**Proteins captured by anti-GFP versus control IgG pull-down from human HEK293T cells expressing GFP alone**

HEK293T cells were transfected with plain GFP, lysed, and immunoprecipitated either with an anti-GFP antibody or with a non-specific IgG control. This comparison is the baseline for companion experiments that use a GFP-tagged plant chloroplast protease. It shows what an anti-GFP pull-down captures when the bait has no expected partners.

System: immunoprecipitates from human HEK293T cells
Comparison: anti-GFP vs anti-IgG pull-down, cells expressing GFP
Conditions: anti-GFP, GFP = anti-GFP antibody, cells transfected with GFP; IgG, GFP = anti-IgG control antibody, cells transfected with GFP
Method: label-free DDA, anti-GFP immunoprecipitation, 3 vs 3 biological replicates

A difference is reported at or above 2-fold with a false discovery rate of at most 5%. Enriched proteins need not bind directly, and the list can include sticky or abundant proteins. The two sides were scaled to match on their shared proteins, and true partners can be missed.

Of 607 proteins tested, 86 were enriched.

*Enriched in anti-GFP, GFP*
Unconventional myosin-Id (MYO1D) [O94832]	17×, 3/3 agree
Cytoplasmic dynein 1 heavy chain 1 (DYNC1H1) [Q14204]	8.5×, 3/3 agree
Glutamine--tRNA ligase (QARS1) [P47897]	7.6×, 3/3 agree
Actin-related protein 3 (ACTR3) [P61158]	7.3×, 3/3 agree
Desmoglein-2 (DSG2) [Q14126]	7.3×, 3/3 agree
Leucine--tRNA ligase, cytoplasmic (LARS1) [Q9P2J5]	6.5×, 3/3 agree
Unconventional myosin-Va (MYO5A) [Q9Y4I1]	6.3×, 3/3 agree
Lysine--tRNA ligase (KARS1) [Q15046]	5.8×, 3/3 agree
Probable ATP-dependent RNA helicase DDX20 (DDX20) [Q9UHI6]	5.6×, 3/3 agree
Tropomodulin-3 (TMOD3) [Q9NYL9]	5.1×, 3/3 agree
Actin, alpha skeletal muscle (ACTA1/ACTC1/ACTG2/…) [P68133]	5×, 3/3 agree
Zinc finger CCCH domain-containing protein 13 (ZC3H13) [Q5T200]	4.9×, 3/3 agree
F-actin-capping protein subunit beta (CAPZB) [P47756]	4.6×, 3/3 agree
Methionine--tRNA ligase, cytoplasmic (MARS1) [P56192]	4.2×, 3/3 agree
Arginine--tRNA ligase, cytoplasmic (RARS1) [P54136]	4.2×, 3/3 agree
Actin-related protein 2/3 complex subunit 4 (ARPC4) [P59998]	4.1×, 3/3 agree
Actin-related protein 2/3 complex subunit 1A (ARPC1A) [Q92747]	4.1×, 3/3 agree
Unconventional myosin-Ib (MYO1B) [O43795]	4×, 3/3 agree
Unconventional myosin-VI (MYO6) [Q9UM54]	4×, 3/3 agree
cAMP-dependent protein kinase type II-alpha regulatory subunit (PRKAR2A) [P13861]	3.9×, 3/3 agree
Actin, cytoplasmic 1 (ACTB/ACTG1) [P60709]	3.7×, 3/3 agree
Myosin light polypeptide 6 (MYL6) [P60660]	3.7×, 3/3 agree
WD repeat-containing protein 1 (WDR1) [O75083]	3.6×, 3/3 agree
Myosin-10 (MYH10) [P35580]	3.5×, 3/3 agree
Isoleucine--tRNA ligase, cytoplasmic (IARS1) [P41252]	3.5×, 3/3 agree
Myosin-9 (MYH9) [P35579]	3.5×, 3/3 agree
Myosin-14 (MYH14) [Q7Z406]	3.4×, 3/3 agree
Bifunctional glutamate/proline--tRNA ligase (EPRS1) [P07814]	3.3×, 3/3 agree
Tropomyosin alpha-3 chain (TPM3) [P06753]	3.3×, 3/3 agree
Tropomyosin alpha-1 chain (TPM1) [P09493]	3.3×, 3/3 agree
F-actin-capping protein subunit alpha-1 (CAPZA1) [P52907]	3.1×, 3/3 agree
Aminoacyl tRNA synthase complex-interacting multifunctional protein 1 (AIMP1) [Q12904]	3.1×, 3/3 agree
Tropomyosin alpha-4 chain (TPM4) [P67936]	3.1×, 3/3 agree
Actin-related protein 2/3 complex subunit 5 (ARPC5) [O15511]	3.1×, 3/3 agree
Actin-related protein 2/3 complex subunit 2 (ARPC2) [O15144]	3×, 3/3 agree
Calmodulin-3 (CALM3/CALM2/CALM1) [P0DP25]	2.8×, 3/3 agree
Unconventional myosin-Ic (MYO1C) [O00159]	2.8×, 3/3 agree
Inosine-5'-monophosphate dehydrogenase 2 (IMPDH2) [P12268]	2.6×, 3/3 agree
Aspartate--tRNA ligase, cytoplasmic (DARS1) [P14868]	2.5×, 3/3 agree
Serine/arginine-rich splicing factor 7 (SRSF7) [Q16629]	2.5×, 3/3 agree
Enhancer of rudimentary homolog (ERH) [P84090]	2.5×, 3/3 agree
Elongation factor 1-delta (EEF1D) [P29692]	2.5×, 3/3 agree
Angiomotin (AMOT) [Q4VCS5]	2.5×, 3/3 agree
Pre-mRNA-splicing regulator WTAP (WTAP) [Q15007]	2.4×, 3/3 agree
Bcl-2-associated transcription factor 1 (BCLAF1) [Q9NYF8]	2.4×, 3/3 agree
Gem-associated protein 4 (GEMIN4) [P57678]	2.3×, 3/3 agree
RNA-binding protein with serine-rich domain 1 (RNPS1) [Q15287]	2.3×, 3/3 agree
Cofilin-1 (CFL1) [P23528]	2.2×, 3/3 agree
Apoptotic chromatin condensation inducer in the nucleus (ACIN1) [Q9UKV3]	2×, 3/3 agree
Multifunctional protein CAD (CAD) [P27708]	2×, 3/3 agree

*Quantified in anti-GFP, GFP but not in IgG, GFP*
Histone H1.2 (H1-2) [P16403]	3/3 replicates
mRNA-decapping enzyme 1B (DCP1B) [Q8IZD4]	3/3 replicates
Aminoacyl tRNA synthase complex-interacting multifunctional protein 2 (AIMP2) [Q13155]	3/3 replicates
Myosin regulatory light chain 12A (MYL12A/MYL12B) [P19105]	3/3 replicates
Golgin subfamily A member 5 (GOLGA5) [Q8TBA6]	3/3 replicates
Histone deacetylase complex subunit SAP18 (SAP18) [O00422]	3/3 replicates
TNF receptor-associated factor 6 (TRAF6) [Q9Y4K3]	3/3 replicates
Histone H2B type 3-B (H2BC26/H2BC21/H2BC3/…) [Q8N257]	3/3 replicates
E3 ubiquitin-protein ligase Hakai (CBLL1) [Q75N03]	3/3 replicates
Lipoamide acyltransferase component of branched-chain alpha-keto acid dehydrogenase complex, mitochondrial (DBT) [P11182]	3/3 replicates
Tropomodulin-1 (TMOD1) [P28289]	3/3 replicates
Midkine (MDK) [P21741]	3/3 replicates
MYND-type zinc finger-containing chromatin reader ZMYND8 (ZMYND8) [Q9ULU4]	3/3 replicates
Actin-related protein 2/3 complex subunit 1B (ARPC1B) [O15143]	3/3 replicates
Transforming protein RhoA (RHOA/RHOC) [P61586]	3/3 replicates
Gelsolin (GSN) [P06396]	3/3 replicates
Heat shock 70 kDa protein 4 (HSPA4) [P34932]	3/3 replicates
Enhancer of mRNA-decapping protein 3 (EDC3) [Q96F86]	3/3 replicates
A-kinase anchor protein 9 (AKAP9) [Q99996]	3/3 replicates
Zinc finger protein 592 (ZNF592) [Q92610]	3/3 replicates
Protein RCC2 (RCC2) [Q9P258]	3/3 replicates
Drebrin (DBN1) [Q16643]	3/3 replicates
Importin subunit alpha-1 (KPNA2) [P52292]	3/3 replicates
Protein virilizer homolog (VIRMA) [Q69YN4]	3/3 replicates
RecQ-like DNA helicase BLM (BLM) [P54132]	3/3 replicates
Actin-related protein 2/3 complex subunit 3 (ARPC3) [O15145]	3/3 replicates
Spectrin beta chain, non-erythrocytic 1 (SPTBN1) [Q01082]	3/3 replicates
Transcription intermediary factor 1-beta (TRIM28) [Q13263]	3/3 replicates
Spectrin alpha chain, non-erythrocytic 1 (SPTAN1) [Q13813]	3/3 replicates
Coronin-1C (CORO1C) [Q9ULV4]	3/3 replicates
Eukaryotic translation elongation factor 1 epsilon-1 (EEF1E1) [O43324]	3/3 replicates
Zinc finger protein 687 (ZNF687) [Q8N1G0]	3/3 replicates
Protein transport protein Sec16A (SEC16A) [O15027]	3/3 replicates
Dihydrolipoyllysine-residue acetyltransferase component of pyruvate dehydrogenase complex, mitochondrial (DLAT) [P10515]	3/3 replicates
E3 ubiquitin-protein ligase XIAP (XIAP) [P98170]	3/3 replicates
Pericentriolar material 1 protein (PCM1) [Q15154]	3/3 replicates

Cytoplasmic aminoacyl-tRNA synthetases (QARS1, LARS1, KARS1, MARS1, RARS1, IARS1, EPRS1) and many actin-cytoskeleton proteins lead the list: unconventional myosins, Arp2/3 subunits, tropomodulin and actin. GFP has no known cellular binding partners, so most of these proteins were probably captured by the antibody and beads rather than bound to GFP. They make a useful background set for other GFP pull-downs.